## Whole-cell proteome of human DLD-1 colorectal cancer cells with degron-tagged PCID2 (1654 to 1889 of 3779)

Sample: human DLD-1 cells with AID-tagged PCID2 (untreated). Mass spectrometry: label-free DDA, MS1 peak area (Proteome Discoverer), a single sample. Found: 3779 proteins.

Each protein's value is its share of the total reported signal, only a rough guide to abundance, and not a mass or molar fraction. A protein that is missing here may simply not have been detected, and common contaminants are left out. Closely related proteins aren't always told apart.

SMARCC2 (SWI/SNF complex subunit SMARCC2): 44 ppm; UTP15 (U3 small nucleolar RNA-associated protein 15 homolog): 44 ppm; PAWR (PRKC apoptosis WT1 regulator protein): 44 ppm; CPSF3 (Cleavage and polyadenylation specificity factor subunit 3): 44 ppm; COA7 (Cytochrome c oxidase assembly factor 7): 44 ppm; PGP (Glycerol-3-phosphate phosphatase): 44 ppm; ITPR3 (Inositol 1,4,5-trisphosphate-gated calcium channel ITPR3): 44 ppm; PLSCR1 (Phospholipid scramblase 1): 43 ppm; UFC1 (Ubiquitin-fold modifier-conjugating enzyme 1): 43 ppm; TIMM8A (Mitochondrial import inner membrane translocase subunit Tim8 A): 43 ppm.
PITRM1 (Presequence protease, mitochondrial): 43 ppm; MRPL13 (Large ribosomal subunit protein uL13m): 43 ppm; LACTB2 (Endoribonuclease LACTB2): 43 ppm; SHTN1 (Shootin-1): 43 ppm; TRIP11 (Thyroid receptor-interacting protein 11): 43 ppm; PROCR (Endothelial protein C receptor): 43 ppm; VIM (Vimentin): 43 ppm; MAPK3 (Mitogen-activated protein kinase 3): 43 ppm; RHOT2 (Mitochondrial Rho GTPase 2): 43 ppm; POLR2L (DNA-directed RNA polymerases I, II, and III subunit RPABC5): 43 ppm.
TBRG4 (FAST kinase domain-containing protein 4): 43 ppm; HIBCH (3-hydroxyisobutyryl-CoA hydrolase, mitochondrial): 43 ppm; RMDN3 (Regulator of microtubule dynamics protein 3): 43 ppm; GBF1 (Golgi-specific brefeldin A-resistance guanine nucleotide exchange factor 1): 43 ppm; GMPPB (Mannose-1-phosphate guanylyltransferase catalytic subunit beta): 43 ppm; PPP4R2 (Serine/threonine-protein phosphatase 4 regulatory subunit 2): 43 ppm; GPRC5A (Retinoic acid-induced protein 3): 42 ppm; SEC61G (Protein transport protein Sec61 subunit gamma): 42 ppm; HM13 (Signal peptide peptidase): 42 ppm; HDAC2 (Histone deacetylase 2): 42 ppm.
NAA10 (N-alpha-acetyltransferase 10): 42 ppm; EEF1A1 (Elongation factor 1-alpha 1): 42 ppm; TOLLIP (Toll-interacting protein): 42 ppm; LIMS1 (LIM and senescent cell antigen-like-containing domain protein 1): 42 ppm; NOL9 (Polynucleotide 5'-hydroxyl-kinase NOL9): 42 ppm; PTPN1 (Tyrosine-protein phosphatase non-receptor type 1): 42 ppm; PLAA (Phospholipase A-2-activating protein): 42 ppm; EXOSC3 (Exosome complex component RRP40): 42 ppm; ACO1 (Cytoplasmic aconitate hydratase): 42 ppm; PTCD3 (Small ribosomal subunit protein mS39): 42 ppm.
TAX1BP3 (Tax1-binding protein 3): 42 ppm; RAD21 (Double-strand-break repair protein rad21 homolog): 42 ppm; EXOSC6 (Exosome complex component MTR3): 42 ppm; USP15 (Ubiquitin carboxyl-terminal hydrolase 15): 42 ppm; ALDH16A1 (Aldehyde dehydrogenase family 16 member A1): 42 ppm; TNPO3 (Transportin-3): 42 ppm; CUL1 (Cullin-1): 42 ppm; NAXE (NAD(P)H-hydrate epimerase): 41 ppm; LAMTOR5 (Ragulator complex protein LAMTOR5): 41 ppm; CISD2 (CDGSH iron-sulfur domain-containing protein 2): 41 ppm.
SIGMAR1 (Sigma non-opioid intracellular receptor 1): 41 ppm; ARF5 (ADP-ribosylation factor 5): 41 ppm; MPDU1 (Mannose-P-dolichol utilization defect 1 protein): 41 ppm; GRB2 (Growth factor receptor-bound protein 2): 41 ppm; CTBP1 (C-terminal-binding protein 1): 41 ppm; ARFIP2 (Arfaptin-2): 41 ppm; GTF2F2 (General transcription factor IIF subunit 2): 41 ppm; STXBP3 (Syntaxin-binding protein 3): 41 ppm; ISG15 (Ubiquitin-like protein ISG15): 41 ppm; OXR1 (Oxidation resistance protein 1): 41 ppm.
PTPN11 (Tyrosine-protein phosphatase non-receptor type 11): 41 ppm; PPP2R1B (Serine/threonine-protein phosphatase 2A 65 kDa regulatory subunit A beta isoform): 41 ppm; RAB6A (Ras-related protein Rab-6A): 41 ppm; NUCB2 (Nucleobindin-2): 41 ppm; TRNT1 (CCA tRNA nucleotidyltransferase 1, mitochondrial): 41 ppm; PWP2 (Periodic tryptophan protein 2 homolog): 40 ppm; KLC1 (Kinesin light chain 1): 40 ppm; VAMP8 (Vesicle-associated membrane protein 8): 40 ppm; ARHGEF1 (Rho guanine nucleotide exchange factor 1): 40 ppm; GALE (UDP-glucose 4-epimerase): 40 ppm.
H1-5 (Histone H1.5): 40 ppm; ZFR (Zinc finger RNA-binding protein): 40 ppm; NOC4L (Nucleolar complex protein 4 homolog): 40 ppm; PYM1 (Partner of Y14 and mago): 40 ppm; H2BC14 (Histone H2B type 1-M): 40 ppm; EEF1A2 (Elongation factor 1-alpha 2): 40 ppm; RAB3GAP2 (Rab3 GTPase-activating protein non-catalytic subunit): 40 ppm; ELOVL1 (Very long chain fatty acid elongase 1): 40 ppm; PLOD1 (Procollagen-lysine,2-oxoglutarate 5-dioxygenase 1): 40 ppm; GAR1 (H/ACA ribonucleoprotein complex subunit 1): 40 ppm.
COX17 (Cytochrome c oxidase copper chaperone): 40 ppm; ENY2 (Transcription and mRNA export factor ENY2): 40 ppm; SUN2 (SUN domain-containing protein 2): 40 ppm; MOV10 (Helicase MOV-10): 39 ppm; THOC6 (THO complex subunit 6): 39 ppm; TFAM (Transcription factor A, mitochondrial): 39 ppm; BAIAP2 (BAR/IMD domain-containing adapter protein 2): 39 ppm; PLRG1 (Pleiotropic regulator 1): 39 ppm; GTF3C4 (General transcription factor 3C polypeptide 4): 39 ppm; PPP1CC (Serine/threonine-protein phosphatase PP1-gamma catalytic subunit): 39 ppm.
GCDH (Glutaryl-CoA dehydrogenase, mitochondrial): 39 ppm; XPNPEP3 (Xaa-Pro aminopeptidase 3): 39 ppm; ACACA (Acetyl-CoA carboxylase 1): 39 ppm; GYS1 (Glycogen [starch] synthase, muscle): 39 ppm; RANBP3 (Ran-binding protein 3): 39 ppm; PPP6C (Serine/threonine-protein phosphatase 6 catalytic subunit): 39 ppm; IK (Protein Red): 39 ppm; RTCA (RNA 3'-terminal phosphate cyclase): 39 ppm; CSNK2A1 (Casein kinase II subunit alpha): 39 ppm; GINS4 (DNA replication complex GINS protein SLD5): 39 ppm.
BLMH (Bleomycin hydrolase): 39 ppm; TRIM33 (E3 ubiquitin-protein ligase TRIM33): 39 ppm; NPLOC4 (Nuclear protein localization protein 4 homolog): 39 ppm; ARF6 (ADP-ribosylation factor 6): 39 ppm; TKFC (Triokinase/FMN cyclase): 39 ppm; PICALM (Phosphatidylinositol-binding clathrin assembly protein): 39 ppm; NIT1 (Deaminated glutathione amidase): 39 ppm; MRPL46 (Large ribosomal subunit protein mL46): 39 ppm; MIPEP (Mitochondrial intermediate peptidase): 39 ppm; IDH3G (Isocitrate dehydrogenase [NAD] subunit gamma, mitochondrial): 39 ppm.
RAB35 (Ras-related protein Rab-35): 38 ppm; RRM2 (Ribonucleoside-diphosphate reductase subunit M2): 38 ppm; RPE (Ribulose-phosphate 3-epimerase): 38 ppm; RPF2 (Ribosome production factor 2 homolog): 38 ppm; RBX1 (E3 ubiquitin-protein ligase RBX1): 38 ppm; ASF1A (Histone chaperone ASF1A): 38 ppm; NLN (Neurolysin, mitochondrial): 38 ppm; SAFB2 (Scaffold attachment factor B2): 38 ppm; CZIB (CXXC motif containing zinc binding protein): 38 ppm; RPS6KA1 (Ribosomal protein S6 kinase alpha-1): 38 ppm.
VPS26A (Vacuolar protein sorting-associated protein 26A): 38 ppm; ATAD3B (ATPase family AAA domain-containing protein 3B): 38 ppm; XPO7 (Exportin-7): 38 ppm; KRR1 (KRR1 small subunit processome component homolog): 38 ppm; SSR3 (Translocon-associated protein subunit gamma): 38 ppm; MRPL1 (Large ribosomal subunit protein uL1m): 38 ppm; ALDH6A1 (Methylmalonate-semialdehyde/malonate-semialdehyde dehydrogenase [acylating], mitochondrial): 38 ppm; PIN1 (Peptidyl-prolyl cis-trans isomerase NIMA-interacting 1): 37 ppm; LUC7L3 (Luc7-like protein 3): 37 ppm; AIP (AH receptor-interacting protein): 37 ppm.
SEC62 (Translocation protein SEC62): 37 ppm; ARFIP1 (Arfaptin-1): 37 ppm; NDUFB9 (NADH dehydrogenase [ubiquinone] 1 beta subcomplex subunit 9): 37 ppm; CPVL (Probable serine carboxypeptidase CPVL): 37 ppm; UFD1 (Ubiquitin recognition factor in ER-associated degradation protein 1): 37 ppm; CD44 (CD44 antigen): 37 ppm; PPIL4 (Peptidyl-prolyl cis-trans isomerase-like 4): 37 ppm; LLGL2 (LLGL scribble cell polarity complex component 2): 37 ppm; SNRPA (U1 small nuclear ribonucleoprotein A): 37 ppm; BNIP1 (Vesicle transport protein SEC20): 37 ppm.
ABI1 (Abl interactor 1): 37 ppm; SAR1B (Small COPII coat GTPase SAR1B): 37 ppm; PWP1 (Periodic tryptophan protein 1 homolog): 37 ppm; ATL2 (Atlastin-2): 37 ppm; ECI1 (Enoyl-CoA delta isomerase 1, mitochondrial): 37 ppm; TTC4 (Tetratricopeptide repeat protein 4): 37 ppm; EVPL (Envoplakin): 36 ppm; VAMP3 (Vesicle-associated membrane protein 3): 36 ppm; GDI1 (Rab GDP dissociation inhibitor alpha): 36 ppm; CHAMP1 (Chromosome alignment-maintaining phosphoprotein 1): 36 ppm.
OSBPL8 (Oxysterol-binding protein-related protein 8): 36 ppm; ELP1 (Elongator complex protein 1): 36 ppm; NUP43 (Nucleoporin Nup43): 36 ppm; NHLRC2 (NHL repeat-containing protein 2): 36 ppm; GRN (Progranulin): 36 ppm; NUBP2 (Cytosolic Fe-S cluster assembly factor NUBP2): 36 ppm; GALNT3 (Polypeptide N-acetylgalactosaminyltransferase 3): 36 ppm; APP (Amyloid-beta precursor protein): 36 ppm; CAMK2D (Calcium/calmodulin-dependent protein kinase type II subunit delta): 36 ppm; DLG1 (Disks large homolog 1): 36 ppm.
MRPS22 (Small ribosomal subunit protein mS22): 36 ppm; CSTF1 (Cleavage stimulation factor subunit 1): 36 ppm; LYRM7 (Complex III assembly factor LYRM7): 36 ppm; PPP2CA (Serine/threonine-protein phosphatase 2A catalytic subunit alpha isoform): 36 ppm; TSPAN13 (Tetraspanin-13): 36 ppm; NUP37 (Nucleoporin Nup37): 36 ppm; EML4 (Echinoderm microtubule-associated protein-like 4): 35 ppm; PDP1 ([Pyruvate dehydrogenase [acetyl-transferring]]-phosphatase 1, mitochondrial): 35 ppm; UBLCP1 (Ubiquitin-like domain-containing CTD phosphatase 1): 35 ppm; RBM4 (RNA-binding protein 4): 35 ppm.
LAMP2 (Lysosome-associated membrane glycoprotein 2): 35 ppm; USP9X (Ubiquitin carboxyl-terminal hydrolase 9X): 35 ppm; LSG1 (Large subunit GTPase 1 homolog): 35 ppm; EXOSC4 (Exosome complex component RRP41): 35 ppm; GTF3C5 (General transcription factor 3C polypeptide 5): 35 ppm; EXOSC10 (Exosome complex component 10): 35 ppm; GNPNAT1 (Glucosamine 6-phosphate N-acetyltransferase): 35 ppm; ARL3 (ADP-ribosylation factor-like protein 3): 35 ppm; OGT (UDP-N-acetylglucosamine--peptide N-acetylglucosaminyltransferase 110 kDa subunit): 35 ppm; GOLGA2 (Golgin subfamily A member 2): 35 ppm.
MAP2K1 (Dual specificity mitogen-activated protein kinase kinase 1): 35 ppm; RRP15 (RRP15-like protein): 35 ppm; ACOT13 (Acyl-coenzyme A thioesterase 13): 35 ppm; MPHOSPH10 (U3 small nucleolar ribonucleoprotein protein MPP10): 35 ppm; TCEA1 (Transcription elongation factor A protein 1): 35 ppm; CMAS (N-acylneuraminate cytidylyltransferase): 35 ppm; FLOT2 (Flotillin-2): 35 ppm; COPS5 (COP9 signalosome complex subunit 5): 35 ppm; STRN3 (Striatin-3): 35 ppm; ITPA (Inosine triphosphate pyrophosphatase): 35 ppm.
AGL (Glycogen debranching enzyme): 35 ppm; RRP1 (Ribosomal RNA processing protein 1 homolog A): 34 ppm; PREB (Guanine nucleotide-exchange factor SEC12): 34 ppm; DDX23 (Probable ATP-dependent RNA helicase DDX23): 34 ppm; COMMD8 (COMM domain-containing protein 8): 34 ppm; MRPL37 (Large ribosomal subunit protein mL37): 34 ppm; SPCS3 (Signal peptidase complex subunit 3): 34 ppm; ACADSB (Short/branched chain specific acyl-CoA dehydrogenase, mitochondrial): 34 ppm; APOBEC3C (DNA dC->dU-editing enzyme APOBEC-3C): 34 ppm; APPL1 (DCC-interacting protein 13-alpha): 34 ppm.
DDX50 (ATP-dependent RNA helicase DDX50): 34 ppm; GMPR2 (GMP reductase 2): 34 ppm; PTPRK (Receptor-type tyrosine-protein phosphatase kappa): 34 ppm; MYCBP (c-Myc-binding protein): 34 ppm; PAK1 (Serine/threonine-protein kinase PAK 1): 34 ppm; FDXR (NADPH:adrenodoxin oxidoreductase, mitochondrial): 34 ppm; MRPL45 (Large ribosomal subunit protein mL45): 34 ppm; CST3 (Cystatin-C): 34 ppm; FECH (Ferrochelatase, mitochondrial): 34 ppm; CBFB (Core-binding factor subunit beta): 34 ppm.
BDH1 (D-beta-hydroxybutyrate dehydrogenase, mitochondrial): 34 ppm; SEC24B (Protein transport protein Sec24B): 34 ppm; RALB (Ras-related protein Ral-B): 34 ppm; ENSA (Alpha-endosulfine): 34 ppm; MRPL53 (Large ribosomal subunit protein mL53): 34 ppm; PRPF38A (Pre-mRNA-splicing factor 38A): 34 ppm; NCBP2 (Nuclear cap-binding protein subunit 2): 34 ppm; BACC1 (BPTF-associated chromatin complex component 1): 34 ppm; IPO11 (Importin-11): 34 ppm; GNL1 (Guanine nucleotide-binding protein-like 1): 33 ppm.
TTC9C (Tetratricopeptide repeat protein 9C): 33 ppm; ROCK1 (Rho-associated protein kinase 1): 33 ppm; HGH1 (Protein HGH1 homolog): 33 ppm; AQR (RNA helicase aquarius): 33 ppm; SNX1 (Sorting nexin-1): 33 ppm; IMP3 (U3 small nucleolar ribonucleoprotein protein IMP3): 33 ppm; TRIM21 (E3 ubiquitin-protein ligase TRIM21): 33 ppm; DCXR (L-xylulose reductase): 33 ppm; MIX23 (Protein MIX23): 33 ppm; CHCHD5 (Coiled-coil-helix-coiled-coil-helix domain-containing protein 5): 33 ppm.
RGS10 (Regulator of G-protein signaling 10): 33 ppm; NAE1 (NEDD8-activating enzyme E1 regulatory subunit): 33 ppm; YES1 (Tyrosine-protein kinase Yes): 33 ppm; QRICH1 (Transcriptional regulator QRICH1): 33 ppm; TIAL1 (Nucleolysin TIAR): 33 ppm; PLBD2 (Putative phospholipase B-like 2): 33 ppm.